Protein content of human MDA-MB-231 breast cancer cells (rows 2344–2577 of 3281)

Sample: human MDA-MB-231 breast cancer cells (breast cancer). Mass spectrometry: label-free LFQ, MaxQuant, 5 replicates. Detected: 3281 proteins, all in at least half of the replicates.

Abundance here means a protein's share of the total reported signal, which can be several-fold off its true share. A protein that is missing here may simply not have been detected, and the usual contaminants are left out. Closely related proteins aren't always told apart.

2344. YME1L1 ATP-dependent zinc metalloprotease YME1L1	37 ppm
2345. WDR3 WD repeat-containing protein 3	37 ppm
2346. ACACA Acetyl-CoA carboxylase 1	37 ppm
2347. ACY1 Aminoacylase-1	37 ppm
2348. QNG1 Queuosine 5'-phosphate N-glycosylase/hydrolase	37 ppm
2349. ZNF428 Zinc finger protein 428	37 ppm
2350. RNASEH2A Ribonuclease H2 subunit A	37 ppm
2351. CEP55 Centrosomal protein of 55 kDa	37 ppm
2352. ZC3H18 Zinc finger CCCH domain-containing protein 18	37 ppm
2353. POP1 Ribonucleases P/MRP protein subunit POP1	37 ppm
2354. RBM22 Pre-mRNA-splicing factor RBM22	37 ppm
2355. SSU72 RNA polymerase II subunit A C-terminal domain phosphatase SSU72	37 ppm
2356. SLC44A2 Choline transporter-like protein 2	37 ppm
2357. RAB8B Ras-related protein Rab-8B	37 ppm
2358. MRPS31 Small ribosomal subunit protein mS31	37 ppm
2359. IFIT5 Interferon-induced protein with tetratricopeptide repeats 5	37 ppm
2360. PRKCD Protein kinase C delta type	37 ppm
2361. RNASEH2C Ribonuclease H2 subunit C	37 ppm
2362. STRN4 Striatin-4	36 ppm
2363. TP53RK EKC/KEOPS complex subunit TP53RK	36 ppm
2364. CDK9 Cyclin-dependent kinase 9	36 ppm
2365. ARHGEF7 Rho guanine nucleotide exchange factor 7	36 ppm
2366. NOP16 Nucleolar protein 16	36 ppm
2367. STBD1 Starch-binding domain-containing protein 1	36 ppm
2368. ANXA8 Annexin A8	36 ppm
2369. RRS1 Ribosome biogenesis regulatory protein homolog	36 ppm
2370. MICAL2 [F-actin]-monooxygenase MICAL2	36 ppm
2371. VKORC1L1 Vitamin K epoxide reductase complex subunit 1-like protein 1	36 ppm
2372. PTK2 Focal adhesion kinase 1	36 ppm
2373. DNAJC11 DnaJ homolog subfamily C member 11	36 ppm
2374. DDX27 Probable ATP-dependent RNA helicase DDX27	36 ppm
2375. UBE3A Ubiquitin-protein ligase E3A	36 ppm
2376. ARHGEF12 Rho guanine nucleotide exchange factor 12	36 ppm
2377. SYNJ2 Synaptojanin-2	36 ppm
2378. CRYZL1 Quinone oxidoreductase-like protein 1	36 ppm
2379. RRP1 Ribosomal RNA processing protein 1 homolog A	36 ppm
2380. TACC2 Transforming acidic coiled-coil-containing protein 2	36 ppm
2381. SDC1 Syndecan-1	36 ppm
2382. PLEKHA5 Pleckstrin homology domain-containing family A member 5	36 ppm
2383. DCUN1D1 DCN1-like protein 1	36 ppm
2384. MRPL48 Large ribosomal subunit protein mL48	36 ppm
2385. MRPL13 Large ribosomal subunit protein uL13m	36 ppm
2386. SLC7A1 High affinity cationic amino acid transporter 1	36 ppm
2387. NAT10 RNA cytidine acetyltransferase	36 ppm
2388. DRAP1 Dr1-associated corepressor	36 ppm
2389. WASL Actin nucleation-promoting factor WASL	36 ppm
2390. KIF4A Chromosome-associated kinesin KIF4A	36 ppm
2391. PRPF3 U4/U6 small nuclear ribonucleoprotein Prp3	36 ppm
2392. EIPR1 EARP and GARP complex-interacting protein 1	36 ppm
2393. FNTA Protein farnesyltransferase/geranylgeranyltransferase type-1 subunit alpha	36 ppm
2394. EED Polycomb protein EED	36 ppm
2395. AKAP8L A-kinase anchor protein 8-like	36 ppm
2396. GYS1 Glycogen [starch] synthase, muscle	35 ppm
2397. TMEM245 Transmembrane protein 245	35 ppm
2398. PRPSAP2 Phosphoribosyl pyrophosphate synthase-associated protein 2	35 ppm
2399. MRPL47 Large ribosomal subunit protein uL29m	35 ppm
2400. MARK2 Serine/threonine-protein kinase MARK2	35 ppm
2401. LARP1 La-related protein 1	35 ppm
2402. GNL3 Guanine nucleotide-binding protein-like 3	35 ppm
2403. DCAF7 DDB1- and CUL4-associated factor 7	35 ppm
2404. TIGAR Fructose-2,6-bisphosphatase TIGAR	35 ppm
2405. PLBD2 Putative phospholipase B-like 2	35 ppm
2406. LNPEP Leucyl-cystinyl aminopeptidase	35 ppm
2407. NDUFA5 NADH dehydrogenase [ubiquinone] 1 alpha subcomplex subunit 5	35 ppm
2408. SAP30BP SAP30-binding protein	35 ppm
2409. UBA5 Ubiquitin-like modifier-activating enzyme 5	35 ppm
2410. ADPGK ADP-dependent glucokinase	35 ppm
2411. PLS1 Plastin-1	35 ppm
2412. PUS7 Pseudouridylate synthase 7 homolog	35 ppm
2413. NLE1 Notchless protein homolog 1	35 ppm
2414. NELFA Negative elongation factor A	35 ppm
2415. WBP11 WW domain-binding protein 11	35 ppm
2416. LAMC1 Laminin subunit gamma-1	35 ppm
2417. EML2 Echinoderm microtubule-associated protein-like 2	35 ppm
2418. GADD45GIP1 Large ribosomal subunit protein mL64	35 ppm
2419. UNC45A Protein unc-45 homolog A	35 ppm
2420. CSRP2 Cysteine and glycine-rich protein 2	35 ppm
2421. ITGAV Integrin alpha-V	35 ppm
2422. USP7 Ubiquitin carboxyl-terminal hydrolase 7	35 ppm
2423. TMF1 TATA element modulatory factor	35 ppm
2424. STAG2 Cohesin subunit SA-2	35 ppm
2425. FCHO2 F-BAR domain only protein 2	35 ppm
2426. DUSP23 Dual specificity protein phosphatase 23	34 ppm
2427. UHRF1 E3 ubiquitin-protein ligase UHRF1	34 ppm
2428. MRPL9 Large ribosomal subunit protein bL9m	34 ppm
2429. EXOSC5 Exosome complex component RRP46	34 ppm
2430. BCAR1 Breast cancer anti-estrogen resistance protein 1	34 ppm
2431. FRG1 Protein FRG1	34 ppm
2432. CLPX ATP-dependent clpX-like chaperone, mitochondrial	34 ppm
2433. PTP4A2 Protein tyrosine phosphatase type IVA 2	34 ppm
2434. CDC42EP3 Cdc42 effector protein 3	34 ppm
2435. IFIT2 Interferon-induced protein with tetratricopeptide repeats 2	34 ppm
2436. WDR43 WD repeat-containing protein 43	34 ppm
2437. NR3C1 Glucocorticoid receptor	34 ppm
2438. OSBPL8 Oxysterol-binding protein-related protein 8	34 ppm
2439. FAM98A Protein FAM98A	34 ppm
2440. KIAA1217 Sickle tail protein homolog	34 ppm
2441. ELP1 Elongator complex protein 1	34 ppm
2442. GPKOW G-patch domain and KOW motifs-containing protein	34 ppm
2443. RBM34 RNA-binding protein 34	34 ppm
2444. DHX29 ATP-dependent RNA helicase DHX29	34 ppm
2445. GCDH Glutaryl-CoA dehydrogenase, mitochondrial	34 ppm
2446. CENPV Centromere protein V	34 ppm
2447. VPS25 Vacuolar protein-sorting-associated protein 25	34 ppm
2448. SNX5 Sorting nexin-5	34 ppm
2449. TUBGCP3 Gamma-tubulin complex component 3	34 ppm
2450. UBL4A Ubiquitin-like protein 4A	34 ppm
2451. MVK Mevalonate kinase	34 ppm
2452. NUB1 NEDD8 ultimate buster 1	34 ppm
2453. SNX8 Sorting nexin-8	34 ppm
2454. PAPSS1 Bifunctional 3'-phosphoadenosine 5'-phosphosulfate synthase 1	34 ppm
2455. MRPL4 Large ribosomal subunit protein uL4m	34 ppm
2456. TSEN15 tRNA-splicing endonuclease subunit Sen15	33 ppm
2457. NFKB1 Nuclear factor NF-kappa-B p105 subunit	33 ppm
2458. PDHX Pyruvate dehydrogenase protein X component, mitochondrial	33 ppm
2459. PNPLA6 Patatin-like phospholipase domain-containing protein 6	33 ppm
2460. MTCH1 Mitochondrial carrier homolog 1	33 ppm
2461. ZNF622 Cytoplasmic 60S subunit biogenesis factor ZNF622	33 ppm
2462. SMCHD1 Structural maintenance of chromosomes flexible hinge domain-containing protein 1	33 ppm
2463. U2SURP U2 snRNP-associated SURP motif-containing protein	33 ppm
2464. PARP4 Protein mono-ADP-ribosyltransferase PARP4	33 ppm
2465. SMARCA1 SWI/SNF-related matrix-associated actin-dependent regulator of chromatin subfamily A member 1	33 ppm
2466. SOD2 Superoxide dismutase [Mn], mitochondrial	33 ppm
2467. UBE2L6 Ubiquitin/ISG15-conjugating enzyme E2 L6	33 ppm
2468. PRRC2A Protein PRRC2A	33 ppm
2469. DHRS1 Dehydrogenase/reductase SDR family member 1	33 ppm
2470. FAHD2A/FAHD2B Oxaloacetate tautomerase FAHD2A, mitochondrial	33 ppm
2471. GID8 Glucose-induced degradation protein 8 homolog	33 ppm
2472. APIP Methylthioribulose-1-phosphate dehydratase	33 ppm
2473. GNA13 Guanine nucleotide-binding protein subunit alpha-13	33 ppm
2474. NDUFS8 NADH dehydrogenase [ubiquinone] iron-sulfur protein 8, mitochondrial	33 ppm
2475. LRRC40 Leucine-rich repeat-containing protein 40	33 ppm
2476. NUP107 Nuclear pore complex protein Nup107	33 ppm
2477. ATG2A Autophagy-related protein 2 homolog A	33 ppm
2478. RPRD1A Regulation of nuclear pre-mRNA domain-containing protein 1A	32 ppm
2479. COA6 Cytochrome c oxidase assembly factor 6 homolog	32 ppm
2480. H1-4 Histone H1.4	32 ppm
2481. PCK2 Phosphoenolpyruvate carboxykinase [GTP], mitochondrial	32 ppm
2482. THOC3 THO complex subunit 3	32 ppm
2483. RABGGTA Geranylgeranyl transferase type-2 subunit alpha	32 ppm
2484. MRPL1 Large ribosomal subunit protein uL1m	32 ppm
2485. MRPS7 Small ribosomal subunit protein uS7m	32 ppm
2486. HS1BP3 HCLS1-binding protein 3	32 ppm
2487. SCEL Sciellin	32 ppm
2488. MRPL14 Large ribosomal subunit protein uL14m	32 ppm
2489. CUL3 Cullin-3	32 ppm
2490. HPF1 Histone PARylation factor 1	32 ppm
2491. SPART Spartin	32 ppm
2492. PRAF2 PRA1 family protein 2	32 ppm
2493. BOP1 Ribosome biogenesis protein BOP1	32 ppm
2494. NUDCD3 NudC domain-containing protein 3	32 ppm
2495. SDCBP Syndecan binding protein	32 ppm
2496. FMNL1 Formin-like protein 1	32 ppm
2497. CHMP4A Charged multivesicular body protein 4a	32 ppm
2498. RNF20 E3 ubiquitin-protein ligase BRE1A	32 ppm
2499. PIP4K2A Phosphatidylinositol 5-phosphate 4-kinase type-2 alpha	32 ppm
2500. PM20D2 Xaa-Arg dipeptidase	32 ppm
2501. I6TRR8 non-specific serine/threonine protein kinase	32 ppm
2502. THYN1 Thymocyte nuclear protein 1	32 ppm
2503. ABR Active breakpoint cluster region-related protein	32 ppm
2504. BCAS2 Pre-mRNA-splicing factor SPF27	32 ppm
2505. NUDCD2 NudC domain-containing protein 2	32 ppm
2506. NCOA5 Nuclear receptor coactivator 5	32 ppm
2507. MAP7D1 MAP7 domain-containing protein 1	32 ppm
2508. PAPOLA Poly(A) polymerase alpha	31 ppm
2509. WASHC2A WASH complex subunit 2A	31 ppm
2510. NADK2 NAD kinase 2, mitochondrial	31 ppm
2511. SCAF4 SR-related and CTD-associated factor 4	31 ppm
2512. BAZ1B Tyrosine-protein kinase BAZ1B	31 ppm
2513. GPX4 Phospholipid hydroperoxide glutathione peroxidase GPX4	31 ppm
2514. SELENBP1 Methanethiol oxidase	31 ppm
2515. BAIAP2 BAR/IMD domain-containing adapter protein 2	31 ppm
2516. SIN3A Paired amphipathic helix protein Sin3a	31 ppm
2517. CDK6 Cyclin-dependent kinase 6	31 ppm
2518. RBM10 RNA-binding protein 10	31 ppm
2519. CLASP2 CLIP-associating protein 2	31 ppm
2520. DDX50 ATP-dependent RNA helicase DDX50	31 ppm
2521. NUBP2 Cytosolic Fe-S cluster assembly factor NUBP2	31 ppm
2522. PYCARD Apoptosis-associated speck-like protein containing a CARD	31 ppm
2523. OCIAD1 OCIA domain-containing protein 1	31 ppm
2524. PYM1 Partner of Y14 and mago	31 ppm
2525. TOR1AIP2 Torsin-1A-interacting protein 2	31 ppm
2526. DLGAP5 Disks large-associated protein 5	31 ppm
2527. EPS8 Epidermal growth factor receptor kinase substrate 8	31 ppm
2528. NIT1 Deaminated glutathione amidase	31 ppm
2529. AUP1 Lipid droplet-regulating VLDL assembly factor AUP1	31 ppm
2530. PTCD3 Small ribosomal subunit protein mS39	31 ppm
2531. STK10 Serine/threonine-protein kinase 10	31 ppm
2532. HBS1L HBS1-like protein	31 ppm
2533. TRMT5 tRNA (guanine(37)-N(1))-methyltransferase	31 ppm
2534. MEMO1 Protein MEMO1	31 ppm
2535. OCRL Inositol polyphosphate 5-phosphatase OCRL	31 ppm
2536. PHLDB2 Pleckstrin homology-like domain family B member 2	31 ppm
2537. RAB3GAP2 Rab3 GTPase-activating protein non-catalytic subunit	31 ppm
2538. DAP3 Small ribosomal subunit protein mS29	31 ppm
2539. RNASET2 Ribonuclease T2	31 ppm
2540. AATF Protein AATF	31 ppm
2541. RPS6KA4 Ribosomal protein S6 kinase alpha-4	31 ppm
2542. NXF1 Nuclear RNA export factor 1	31 ppm
2543. EXOC2 Exocyst complex component 2	31 ppm
2544. ADD3 Gamma-adducin	31 ppm
2545. PKN1 Serine/threonine-protein kinase N1	31 ppm
2546. ALDH6A1 Methylmalonate-semialdehyde/malonate-semialdehyde dehydrogenase [acylating], mitochondrial	30 ppm
2547. STRN3 Striatin-3	30 ppm
2548. MDC1 Mediator of DNA damage checkpoint protein 1	30 ppm
2549. ZNF326 DBIRD complex subunit ZNF326	30 ppm
2550. OTUD4 OTU domain-containing protein 4	30 ppm
2551. MTX2 Metaxin-2	30 ppm
2552. RAB38 Ras-related protein Rab-38	30 ppm
2553. CCDC9B Coiled-coil domain-containing protein 9B	30 ppm
2554. WDR74 WD repeat-containing protein 74	30 ppm
2555. GNL1 Guanine nucleotide-binding protein-like 1	30 ppm
2556. NDUFA9 NADH dehydrogenase [ubiquinone] 1 alpha subcomplex subunit 9, mitochondrial	30 ppm
2557. POLR1G DNA-directed RNA polymerase I subunit RPA34	30 ppm
2558. TNC Tenascin	30 ppm
2559. GGH Gamma-glutamyl hydrolase	30 ppm
2560. LPCAT2 Lysophosphatidylcholine acyltransferase 2	30 ppm
2561. SMN1 Survival motor neuron protein	30 ppm
2562. RWDD4 RWD domain-containing protein 4	30 ppm
2563. CUL5 Cullin-5	30 ppm
2564. DLGAP4 Disks large-associated protein 4	30 ppm
2565. GAA Lysosomal alpha-glucosidase	30 ppm
2566. HIP1R Huntingtin-interacting protein 1-related protein	30 ppm
2567. SLC35B2 Adenosine 3'-phospho 5'-phosphosulfate transporter 1	30 ppm
2568. AKT1 RAC-alpha serine/threonine-protein kinase	30 ppm
2569. CHAMP1 Chromosome alignment-maintaining phosphoprotein 1	30 ppm
2570. CDKN2AIP CDKN2A-interacting protein	30 ppm
2571. KEAP1 Kelch-like ECH-associated protein 1	30 ppm
2572. RRAGA/RRAGB Ras-related GTP-binding protein A	30 ppm
2573. LRBA Lipopolysaccharide-responsive and beige-like anchor protein	30 ppm
2574. VPS45 Vacuolar protein sorting-associated protein 45	30 ppm
2575. PBXIP1 Pre-B-cell leukemia transcription factor-interacting protein 1	30 ppm
2576. WASF2 Actin-binding protein WASF2	30 ppm
2577. RNF7 RING-box protein 2	30 ppm